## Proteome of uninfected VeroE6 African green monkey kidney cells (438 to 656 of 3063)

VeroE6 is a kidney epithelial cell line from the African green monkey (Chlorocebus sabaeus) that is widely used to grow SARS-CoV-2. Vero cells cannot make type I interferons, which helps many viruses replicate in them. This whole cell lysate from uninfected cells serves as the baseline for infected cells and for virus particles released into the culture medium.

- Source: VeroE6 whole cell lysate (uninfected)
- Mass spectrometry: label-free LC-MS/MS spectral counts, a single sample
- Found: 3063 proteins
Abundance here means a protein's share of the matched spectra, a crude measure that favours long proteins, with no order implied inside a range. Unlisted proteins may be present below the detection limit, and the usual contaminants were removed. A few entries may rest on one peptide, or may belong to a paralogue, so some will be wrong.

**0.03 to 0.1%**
{"gene or accession": "XP_007958517.1", "description": "PREDICTED translationally-controlled tumor protein"}
{"gene or accession": "XP_007958560.1", "description": "PREDICTED S-formylglutathione hydrolase"}
{"gene or accession": "XP_007958731.1", "description": "PREDICTED LOW QUALITY PROTEIN 28S ribosomal protein S31, mitochondrial"}
{"gene or accession": "XP_007959715.1", "description": "PREDICTED NAD(P) transhydrogenase, mitochondrial isoform X1"}
{"gene or accession": "XP_007959728.1", "description": "PREDICTED succinate dehydrogenase [ubiquinone] flavoprotein subunit, mitochondrial"}
{"gene or accession": "XP_007959787.1", "description": "PREDICTED 5'-3' exoribonuclease 2 isoform X1"}
{"gene or accession": "XP_007959824.1", "description": "PREDICTED cathepsin B"}
{"gene or accession": "XP_007961105.1", "description": "PREDICTED voltage-dependent anion-selective channel protein 2 isoform X1"}
{"gene or accession": "XP_007961236.1", "description": "PREDICTED casein kinase II subunit alpha isoform X1"}
{"gene or accession": "XP_007961370.1", "description": "PREDICTED GTP-binding protein SAR1a"}
{"gene or accession": "XP_007961467.1", "description": "PREDICTED heterogeneous nuclear ribonucleoprotein H3 isoform X1"}
{"gene or accession": "XP_007961723.1", "description": "PREDICTED RNA-binding protein 12 isoform X4"}
{"gene or accession": "XP_007962713.1", "description": "PREDICTED delta-1-pyrroline-5-carboxylate synthase"}
{"gene or accession": "XP_007962923.1", "description": "PREDICTED acyl-CoA-binding protein isoform X2"}
{"gene or accession": "XP_007962950.1", "description": "PREDICTED actin-related protein 3 isoform X1"}
{"gene or accession": "XP_007963045.1", "description": "PREDICTED DNA replication licensing factor MCM6"}
{"gene or accession": "XP_007963048.1", "description": "PREDICTED aspartate--tRNA ligase, cytoplasmic"}
{"gene or accession": "XP_007963326.1", "description": "PREDICTED 26S proteasome non-ATPase regulatory subunit 14"}
{"gene or accession": "XP_007963546.1", "description": "PREDICTED calcium-binding mitochondrial carrier protein Aralar1 isoform X1"}
{"gene or accession": "XP_007963585.1", "description": "PREDICTED obg-like ATPase 1 isoform X2"}
{"gene or accession": "XP_007963628.1", "description": "PREDICTED metaxin-2 isoform X1"}
{"gene or accession": "XP_007963746.1", "description": "PREDICTED dnaJ homolog subfamily C member 10 isoform X1"}
{"gene or accession": "XP_007964075.1", "description": "PREDICTED nucleolar protein 58 isoform X1"}
{"gene or accession": "XP_007964362.1", "description": "PREDICTED fibronectin isoform X1"}
{"gene or accession": "XP_007965372.1", "description": "PREDICTED peptidyl-prolyl cis-trans isomerase FKBP4"}
{"gene or accession": "XP_007965543.1", "description": "PREDICTED putative ribosomal RNA methyltransferase NOP2 isoform X1"}
{"gene or accession": "XP_007966626.1", "description": "PREDICTED proteasome-associated protein ECM29 homolog isoform X1"}
{"gene or accession": "XP_007966781.1", "description": "PREDICTED endoplasmic reticulum resident protein 44"}
{"gene or accession": "XP_007967222.1", "description": "PREDICTED cytoplasmic aconitate hydratase"}
{"gene or accession": "XP_007967512.1", "description": "PREDICTED endoplasmic reticulum metallopeptidase 1"}
{"gene or accession": "XP_007968181.1", "description": "PREDICTED pentatricopeptide repeat domain-containing protein 3, mitochondrial"}
{"gene or accession": "XP_007968532.1", "description": "PREDICTED poly(rC)-binding protein 1"}
{"gene or accession": "XP_007968903.1", "description": "PREDICTED DNA mismatch repair protein Msh2"}
{"gene or accession": "XP_007968904.1", "description": "PREDICTED epithelial cell adhesion molecule"}
{"gene or accession": "XP_007969102.1", "description": "PREDICTED 40S ribosomal protein S4, X isoform-like"}
{"gene or accession": "XP_007969810.1", "description": "PREDICTED RNA-binding protein 39"}
{"gene or accession": "XP_007970053.1", "description": "PREDICTED peroxisomal bifunctional enzyme"}
{"gene or accession": "XP_007970085.1", "description": "PREDICTED eukaryotic translation initiation factor 4 gamma 1 isoform X1"}
{"gene or accession": "XP_007970122.1", "description": "PREDICTED AP-2 complex subunit mu isoform X2"}
{"gene or accession": "XP_007970186.1", "description": "PREDICTED fragile X mental retardation syndrome-related protein 1 isoform X1"}
{"gene or accession": "XP_007970822.1", "description": "PREDICTED superkiller viralicidic activity 2-like 2"}
{"gene or accession": "XP_007970921.1", "description": "PREDICTED lactoylglutathione lyase"}
{"gene or accession": "XP_007971663.1", "description": "PREDICTED histone H2A type 1"}
{"gene or accession": "XP_007971665.1", "description": "PREDICTED histone H1.3"}
{"gene or accession": "XP_007971673.1", "description": "PREDICTED histone H1.4"}
{"gene or accession": "XP_007972015.1", "description": "PREDICTED tubulin beta-2B chain-like"}
{"gene or accession": "XP_007972668.1", "description": "PREDICTED small nuclear ribonucleoprotein Sm D1"}
{"gene or accession": "XP_007973162.1", "description": "PREDICTED transportin-1 isoform X1"}
{"gene or accession": "XP_007973231.1", "description": "PREDICTED ubiquitin fusion degradation protein 1 homolog isoform X1"}
{"gene or accession": "XP_007973305.1", "description": "PREDICTED macrophage migration inhibitory factor"}
{"gene or accession": "XP_007973506.1", "description": "PREDICTED AP-1 complex subunit beta-1 isoform X1"}
{"gene or accession": "XP_007973585.1", "description": "PREDICTED splicing factor 3A subunit 1"}
{"gene or accession": "XP_007973739.1", "description": "PREDICTED 14-3-3 protein eta isoform X2"}
{"gene or accession": "XP_007973792.1", "description": "PREDICTED DNA replication licensing factor MCM5"}
{"gene or accession": "XP_007973846.1", "description": "PREDICTED eukaryotic translation initiation factor 3 subunit D"}
{"gene or accession": "XP_007974078.1", "description": "PREDICTED hsc70-interacting protein"}
{"gene or accession": "XP_007974094.1", "description": "PREDICTED ran GTPase-activating protein 1 isoform X2"}
{"gene or accession": "XP_007974200.1", "description": "PREDICTED tubulin--tyrosine ligase-like protein 12 isoform X1"}
{"gene or accession": "XP_007974518.1", "description": "PREDICTED LOW QUALITY PROTEIN eukaryotic translation initiation factor 3 subunit L"}
{"gene or accession": "XP_007975393.1", "description": "PREDICTED proteasome subunit beta type-4"}
{"gene or accession": "XP_007976496.1", "description": "PREDICTED cystathionine gamma-lyase isoform X1"}
{"gene or accession": "XP_007976904.1", "description": "PREDICTED carnitine O-palmitoyltransferase 2, mitochondrial"}
{"gene or accession": "XP_007977028.1", "description": "PREDICTED UMP-CMP kinase"}
{"gene or accession": "XP_007977137.1", "description": "PREDICTED nuclear autoantigenic sperm protein isoform X1"}
{"gene or accession": "XP_007977165.1", "description": "PREDICTED uroporphyrinogen decarboxylase isoform X1"}
{"gene or accession": "XP_007977465.1", "description": "PREDICTED CAAX prenyl protease 1 homolog isoform X1"}
{"gene or accession": "XP_007977793.1", "description": "PREDICTED eukaryotic translation initiation factor 3 subunit I"}
{"gene or accession": "XP_007978248.1", "description": "PREDICTED hydroxymethylglutaryl-CoA lyase, mitochondrial isoform X1"}
{"gene or accession": "XP_007978458.1", "description": "PREDICTED aflatoxin B1 aldehyde reductase member 2 isoform X1"}
{"gene or accession": "XP_007978464.1", "description": "PREDICTED E3 ubiquitin-protein ligase UBR4 isoform X1"}
{"gene or accession": "XP_007978468.1", "description": "PREDICTED E3 ubiquitin-protein ligase UBR4 isoform X5"}
{"gene or accession": "XP_007978635.1", "description": "PREDICTED EF-hand domain-containing protein D2"}
{"gene or accession": "XP_007979360.1", "description": "PREDICTED microtubule-actin cross-linking factor 1"}
{"gene or accession": "XP_007979667.1", "description": "PREDICTED drebrin-like protein isoform X1"}
{"gene or accession": "XP_007979717.1", "description": "PREDICTED proteasome subunit alpha type-2"}
{"gene or accession": "XP_007979810.1", "description": "PREDICTED septin-7 isoform X1"}
{"gene or accession": "XP_007980019.1", "description": "PREDICTED chromobox protein homolog 3 isoform X1"}
{"gene or accession": "XP_007980348.1", "description": "PREDICTED cyclin-dependent kinase 6"}
{"gene or accession": "XP_007980753.1", "description": "PREDICTED dihydrolipoyl dehydrogenase, mitochondrial"}
{"gene or accession": "XP_007980871.1", "description": "PREDICTED F-actin-capping protein subunit alpha-2"}
{"gene or accession": "XP_007981063.1", "description": "PREDICTED transportin-3 isoform X1"}
{"gene or accession": "XP_007981379.1", "description": "PREDICTED single-stranded DNA-binding protein, mitochondrial isoform X1"}
{"gene or accession": "XP_007981458.1", "description": "PREDICTED glutathione S-transferase kappa 1"}
{"gene or accession": "XP_007981847.1", "description": "PREDICTED extended synaptotagmin-2 isoform X1"}
{"gene or accession": "XP_007982413.1", "description": "PREDICTED transforming protein RhoA"}
{"gene or accession": "XP_007983059.1", "description": "PREDICTED 26S proteasome non-ATPase regulatory subunit 6 isoform X1"}
{"gene or accession": "XP_007983111.1", "description": "PREDICTED succinyl-CoA ligase"}
{"gene or accession": "XP_007983351.1", "description": "PREDICTED actin-related protein 2\\3 complex subunit 4 isoform X1"}
{"gene or accession": "XP_007983481.1", "description": "PREDICTED nuclear pore membrane glycoprotein 210"}
{"gene or accession": "XP_007983643.1", "description": "PREDICTED ruvB-like 1 isoform X1"}
{"gene or accession": "XP_007983648.1", "description": "PREDICTED protein transport protein Sec61 subunit alpha isoform 1"}
{"gene or accession": "XP_007983676.1", "description": "PREDICTED DNA replication licensing factor MCM2 isoform X1"}
{"gene or accession": "XP_007984416.1", "description": "PREDICTED coatomer subunit gamma-1"}
{"gene or accession": "XP_007984660.1", "description": "PREDICTED signal recognition particle 54 kDa protein"}
{"gene or accession": "XP_007984763.1", "description": "PREDICTED nodal modulator 1 isoform X1"}
{"gene or accession": "XP_007984863.1", "description": "PREDICTED uncharacterized protein LOC103228971 isoform X1"}
{"gene or accession": "XP_007984881.1", "description": "PREDICTED UPF0568 protein C14orf166 homolog"}
{"gene or accession": "XP_007984945.1", "description": "PREDICTED kinectin isoform X1"}
{"gene or accession": "XP_007985510.1", "description": "PREDICTED transmembrane emp24 domain-containing protein 10"}
{"gene or accession": "XP_007985761.1", "description": "PREDICTED 26S protease regulatory subunit 4"}
{"gene or accession": "XP_007985820.1", "description": "PREDICTED cytochrome b-c1 complex subunit 2, mitochondrial"}
{"gene or accession": "XP_007985832.1", "description": "PREDICTED legumain"}
{"gene or accession": "XP_007986178.1", "description": "PREDICTED inverted formin-2 isoform X1"}
{"gene or accession": "XP_007987145.1", "description": "PREDICTED aminopeptidase B"}
{"gene or accession": "XP_007987347.1", "description": "PREDICTED nucleoprotein TPR"}
{"gene or accession": "XP_007987705.1", "description": "PREDICTED fructose-bisphosphate aldolase A isoform X2"}
{"gene or accession": "XP_007987983.1", "description": "PREDICTED major vault protein"}
{"gene or accession": "XP_007988351.1", "description": "PREDICTED isoleucine--tRNA ligase, mitochondrial"}
{"gene or accession": "XP_007988844.1", "description": "PREDICTED DNA-(apurinic or apyrimidinic site) lyase"}
{"gene or accession": "XP_007988860.1", "description": "PREDICTED RNA-binding protein FUS isoform X1"}
{"gene or accession": "XP_007989474.1", "description": "PREDICTED spermine synthase isoform X2"}
{"gene or accession": "XP_007990259.1", "description": "PREDICTED 40S ribosomal protein S4, X isoform"}
{"gene or accession": "XP_007991019.1", "description": "PREDICTED RNA-binding motif protein, X chromosome isoform X1"}
{"gene or accession": "XP_007991573.1", "description": "PREDICTED nuclear pore complex protein Nup93 isoform X1"}
{"gene or accession": "XP_007991622.1", "description": "PREDICTED splicing factor 1 isoform X1"}
{"gene or accession": "XP_007992107.1", "description": "PREDICTED nuclear transport factor 2 isoform X1"}
{"gene or accession": "XP_007992611.1", "description": "PREDICTED 60S ribosomal protein L13"}
{"gene or accession": "XP_007992865.1", "description": "PREDICTED lamin-B2 isoform X1"}
{"gene or accession": "XP_007992925.1", "description": "PREDICTED atlastin-3 isoform X1"}
{"gene or accession": "XP_007993188.1", "description": "PREDICTED tubulin beta-4A chain"}
{"gene or accession": "XP_007993308.1", "description": "PREDICTED 40S ribosomal protein S28"}
{"gene or accession": "XP_007993418.1", "description": "PREDICTED hsp90 co-chaperone Cdc37"}
{"gene or accession": "XP_007993440.1", "description": "PREDICTED dynamin-2 isoform X1"}
{"gene or accession": "XP_007993920.1", "description": "PREDICTED procollagen galactosyltransferase 1"}
{"gene or accession": "XP_007994433.1", "description": "PREDICTED xaa-Pro dipeptidase"}
{"gene or accession": "XP_007994770.1", "description": "PREDICTED pre-mRNA-processing factor 19"}
{"gene or accession": "XP_007994910.1", "description": "PREDICTED delta(3,5)-Delta(2,4)-dienoyl-CoA isomerase, mitochondrial"}
{"gene or accession": "XP_007995345.1", "description": "PREDICTED mitochondrial import receptor subunit TOM40 homolog"}
{"gene or accession": "XP_007995554.1", "description": "PREDICTED alpha-soluble NSF attachment protein"}
{"gene or accession": "XP_007997024.1", "description": "PREDICTED electrogenic sodium bicarbonate cotransporter 1 isoform X1"}
{"gene or accession": "XP_007997103.1", "description": "PREDICTED general vesicular transport factor p115 isoform X1"}
{"gene or accession": "XP_007997232.1", "description": "PREDICTED heterogeneous nuclear ribonucleoprotein D0 isoform X1"}
{"gene or accession": "XP_007997238.1", "description": "PREDICTED heterogeneous nuclear ribonucleoprotein D-like isoform X1"}
{"gene or accession": "XP_007997378.1", "description": "PREDICTED estradiol 17-beta-dehydrogenase 11 isoform X1"}
{"gene or accession": "XP_007998089.1", "description": "PREDICTED ATP-binding cassette sub-family E member 1"}
{"gene or accession": "XP_007998124.1", "description": "PREDICTED cytoskeleton-associated protein 5 isoform X2"}
{"gene or accession": "XP_007998156.1", "description": "PREDICTED rho GTPase-activating protein 1 isoform X1"}
{"gene or accession": "XP_007998308.1", "description": "PREDICTED peptidyl-prolyl cis-trans isomerase D isoform X1"}
{"gene or accession": "XP_007998927.1", "description": "PREDICTED cathepsin D"}
{"gene or accession": "XP_007999217.1", "description": "PREDICTED copine-3"}
{"gene or accession": "XP_007999236.1", "description": "PREDICTED 2,4-dienoyl-CoA reductase, mitochondrial"}
{"gene or accession": "XP_007999302.1", "description": "PREDICTED estradiol 17-beta-dehydrogenase 12"}
{"gene or accession": "XP_007999381.1", "description": "PREDICTED apoptosis inhibitor 5"}
{"gene or accession": "XP_007999459.1", "description": "PREDICTED V-type proton ATPase subunit C 1"}
{"gene or accession": "XP_007999645.1", "description": "PREDICTED LOW QUALITY PROTEIN multifunctional protein ADE2-like"}
{"gene or accession": "XP_007999719.1", "description": "PREDICTED protein FAM49B isoform X1"}
{"gene or accession": "XP_007999781.1", "description": "PREDICTED protein NDRG1 isoform X1"}
{"gene or accession": "XP_007999975.1", "description": "PREDICTED elongation factor 1-delta isoform X1"}
{"gene or accession": "XP_008000069.1", "description": "PREDICTED 60S ribosomal protein L12"}
{"gene or accession": "XP_008000112.1", "description": "PREDICTED cleavage and polyadenylation specificity factor subunit 1 isoform X2"}
{"gene or accession": "XP_008000944.1", "description": "PREDICTED eukaryotic translation initiation factor 3 subunit M"}
{"gene or accession": "XP_008001536.1", "description": "PREDICTED keratin, type II cytoskeletal 1"}
{"gene or accession": "XP_008001555.1", "description": "PREDICTED eukaryotic translation initiation factor 4B isoform X1"}
{"gene or accession": "XP_008001627.1", "description": "PREDICTED poly(rC)-binding protein 2 isoform X1"}
{"gene or accession": "XP_008001972.1", "description": "PREDICTED methionine--tRNA ligase, cytoplasmic"}
{"gene or accession": "XP_008001986.1", "description": "PREDICTED dynactin subunit 2 isoform X1"}
{"gene or accession": "XP_008002093.1", "description": "PREDICTED N-acetylglucosamine-6-sulfatase"}
{"gene or accession": "XP_008002690.1", "description": "PREDICTED WASH complex subunit 7 isoform X1"}
{"gene or accession": "XP_008002872.1", "description": "PREDICTED sarcoplasmic\\endoplasmic reticulum calcium ATPase 2 isoform X1"}
{"gene or accession": "XP_008003075.1", "description": "PREDICTED phosphatidylethanolamine-binding protein 1 isoform X1"}
{"gene or accession": "XP_008003816.1", "description": "PREDICTED mitochondrial-processing peptidase subunit alpha isoform X1"}
{"gene or accession": "XP_008004306.1", "description": "PREDICTED coatomer subunit beta"}
{"gene or accession": "XP_008004941.1", "description": "PREDICTED LOW QUALITY PROTEIN midasin"}
{"gene or accession": "XP_008004944.1", "description": "PREDICTED utrophin isoform X1"}
{"gene or accession": "XP_008005314.1", "description": "PREDICTED ethylmalonyl-CoA decarboxylase isoform X1"}
{"gene or accession": "XP_008005659.1", "description": "PREDICTED prolyl endopeptidase isoform X1"}
{"gene or accession": "XP_008005920.1", "description": "PREDICTED acetyl-CoA acetyltransferase, cytosolic"}
{"gene or accession": "XP_008006008.1", "description": "PREDICTED eukaryotic translation initiation factor 3 subunit F"}
{"gene or accession": "XP_008006528.1", "description": "PREDICTED E3 SUMO-protein ligase RanBP2 isoform X1"}
{"gene or accession": "XP_008006763.1", "description": "PREDICTED elongation factor G, mitochondrial"}
{"gene or accession": "XP_008007479.1", "description": "PREDICTED 60S ribosomal protein L15"}
{"gene or accession": "XP_008007920.1", "description": "PREDICTED coatomer subunit beta'"}
{"gene or accession": "XP_008007940.1", "description": "PREDICTED nuclear pore complex protein Nup160"}
{"gene or accession": "XP_008007994.1", "description": "PREDICTED LOW QUALITY PROTEIN unconventional myosin-Ic"}
{"gene or accession": "XP_008008169.1", "description": "PREDICTED mitochondrial 2-oxoglutarate\\malate carrier protein isoform X1"}
{"gene or accession": "XP_008008473.1", "description": "PREDICTED phosphoribosylformylglycinamidine synthase"}
{"gene or accession": "XP_008009046.1", "description": "PREDICTED peroxisomal sarcosine oxidase isoform X1"}
{"gene or accession": "XP_008009127.1", "description": "PREDICTED bleomycin hydrolase isoform X1"}
{"gene or accession": "XP_008009138.1", "description": "PREDICTED elongation factor 1-alpha 2"}
{"gene or accession": "XP_008009184.1", "description": "PREDICTED 26S proteasome non-ATPase regulatory subunit 11"}
{"gene or accession": "XP_008009345.1", "description": "PREDICTED acetyl-CoA carboxylase 1 isoform X1"}
{"gene or accession": "XP_008009814.1", "description": "PREDICTED serine\\arginine-rich splicing factor 2"}
{"gene or accession": "XP_008009856.1", "description": "PREDICTED phosphoribosyl pyrophosphate synthase-associated protein 1 isoform X1"}
{"gene or accession": "XP_008009920.1", "description": "PREDICTED galactokinase"}
{"gene or accession": "XP_008010005.1", "description": "PREDICTED 40S ribosomal protein S21"}
{"gene or accession": "XP_008010166.1", "description": "PREDICTED proteasome subunit alpha type-7"}
{"gene or accession": "XP_008010320.1", "description": "PREDICTED 26S protease regulatory subunit 8 isoform X1"}
{"gene or accession": "XP_008010705.1", "description": "PREDICTED dual specificity protein phosphatase 3"}
{"gene or accession": "XP_008010733.1", "description": "PREDICTED synaptic vesicle membrane protein VAT-1 homolog isoform X1"}
{"gene or accession": "XP_008010880.1", "description": "PREDICTED 2',3'-cyclic-nucleotide 3'-phosphodiesterase isoform X1"}
{"gene or accession": "XP_008011960.1", "description": "PREDICTED cytosolic non-specific dipeptidase"}
{"gene or accession": "XP_008012171.1", "description": "PREDICTED asparagine--tRNA ligase, cytoplasmic"}
{"gene or accession": "XP_008012410.1", "description": "PREDICTED peroxisomal multifunctional enzyme type 2"}
{"gene or accession": "XP_008012628.1", "description": "PREDICTED S-phase kinase-associated protein 1"}
{"gene or accession": "XP_008012754.1", "description": "PREDICTED eukaryotic peptide chain release factor subunit 1"}
{"gene or accession": "XP_008013346.1", "description": "PREDICTED clathrin interactor 1 isoform X1"}
{"gene or accession": "XP_008013534.1", "description": "PREDICTED sideroflexin-1 isoform X1"}
{"gene or accession": "XP_008013612.1", "description": "PREDICTED vesicular integral-membrane protein VIP36"}
{"gene or accession": "XP_008013794.1", "description": "PREDICTED alpha-aminoadipic semialdehyde dehydrogenase"}
{"gene or accession": "XP_008013826.1", "description": "PREDICTED elongation factor Tu GTP-binding domain-containing protein 1 isoform X1"}
{"gene or accession": "XP_008013956.1", "description": "PREDICTED electron transfer flavoprotein subunit alpha, mitochondrial isoform X1"}
{"gene or accession": "XP_008013957.1", "description": "PREDICTED electron transfer flavoprotein subunit alpha, mitochondrial isoform X2"}
{"gene or accession": "XP_008014885.1", "description": "PREDICTED myelin expression factor 2 isoform X1"}
{"gene or accession": "XP_008015221.1", "description": "PREDICTED isovaleryl-CoA dehydrogenase, mitochondrial"}
{"gene or accession": "XP_008015445.1", "description": "PREDICTED enoyl-CoA hydratase, mitochondrial"}
{"gene or accession": "XP_008015515.1", "description": "PREDICTED DNA topoisomerase 1"}
{"gene or accession": "XP_008015732.1", "description": "PREDICTED 60S ribosomal protein L6"}
{"gene or accession": "XP_008015997.1", "description": "PREDICTED cytosol aminopeptidase"}
{"gene or accession": "XP_008016322.1", "description": "PREDICTED LETM1 and EF-hand domain-containing protein 1, mitochondrial isoform X1"}
{"gene or accession": "XP_008016325.1", "description": "PREDICTED LETM1 and EF-hand domain-containing protein 1, mitochondrial isoform X4"}
{"gene or accession": "XP_008016654.1", "description": "PREDICTED mitochondrial fission 1 protein isoform X1"}
{"gene or accession": "XP_008016807.1", "description": "PREDICTED cytochrome P450 3A5 isoform X1"}
{"gene or accession": "XP_008017126.1", "description": "PREDICTED 40S ribosomal protein S19"}
{"gene or accession": "XP_008017132.1", "description": "PREDICTED proliferating cell nuclear antigen"}
{"gene or accession": "XP_008017582.1", "description": "PREDICTED creatine kinase B-type"}
{"gene or accession": "XP_008017770.1", "description": "PREDICTED rab GDP dissociation inhibitor alpha"}
{"gene or accession": "XP_008017830.1", "description": "PREDICTED LOW QUALITY PROTEIN 60S ribosomal protein L3-like"}
{"gene or accession": "XP_008019309.1", "description": "PREDICTED probable ATP-dependent RNA helicase DDX6"}
{"gene or accession": "XP_008019752.1", "description": "PREDICTED glutathione synthetase"}